Nuclear transport factor 2 (NTF2) in Arabidopsis thaliana

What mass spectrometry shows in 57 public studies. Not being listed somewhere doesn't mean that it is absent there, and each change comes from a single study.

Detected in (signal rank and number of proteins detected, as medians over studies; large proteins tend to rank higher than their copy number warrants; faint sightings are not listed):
cell suspension culture: no. 700 of 4800 (1 study)
embryo: no. 470 of 1900 (1 study)
root: no. 840 of 5700 (6 studies, 500 to 1700)
cultured cells: no. 840 of 3500 (3 studies, 630 to 1000)
mature pollen: no. 910 of 3700 (1 study)
seed: no. 1100 of 4600 (2 studies, 710 to 1400)
seedling: no. 1100 of 4200 (18 studies, middle half 770 to 1500)
rosette: no. 1100 of 3100 (4 studies, 360 to 1700)
leaf trichomes: no. 650 of 940 (1 study)
shoot: no. 1500 of 4400 (5 studies, 1100 to 2200)
leaf: no. 1100 of 2100 (7 studies, 760 to 1700)
leaf epidermis: no. 1500 of 3700 (1 study)
whole plant: no. 1700 of 4600 (5 studies, 950 to 1900)
dry seed: no. 1400 of 2800 (1 study)
leaf epidermis (Arabidopsis thaliana with Fusarium graminearum): no. 1700 of 3600 (1 study)
seedling (Arabidopsis thaliana with Actinacidiphila bryophytorum): no. 1500 of 2400 (1 study)

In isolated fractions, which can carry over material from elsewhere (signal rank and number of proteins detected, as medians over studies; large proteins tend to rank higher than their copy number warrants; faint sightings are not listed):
root, plasma membrane: no. 500 of 4800 (1 study)
cell suspension culture, soluble fraction: no. 600 of 6000 (1 study)
leaf, cell wall: no. 540 of 2300 (1 study)
leaf, membranes: no. 780 of 2600 (1 study)
hypocotyl, cytosol: no. 860 of 2900 (1 study)
seed, polysomes: no. 1200 of 5300 (1 study)
seed, monosomes: no. 1800 of 6300 (1 study)

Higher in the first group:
seeds of Arabidopsis thaliana Col-0 | 72 h vs 48 h after imbibition | 2.5× (n=3)

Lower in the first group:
Arabidopsis thaliana Col-0 plants | carbon starvation vs control with carbon | 2.1× (n=4)
Arabidopsis thaliana plants | carbon starvation vs control with carbon, in atg5 knockout | 2× (n=4)
Arabidopsis thaliana plants | carbon starvation vs control with carbon, in atg7 knockout | 1.8× (n=4)
Arabidopsis thaliana plants | carbon starvation vs control with carbon, in atg8 nine-gene mutant | 2.7× (n=4)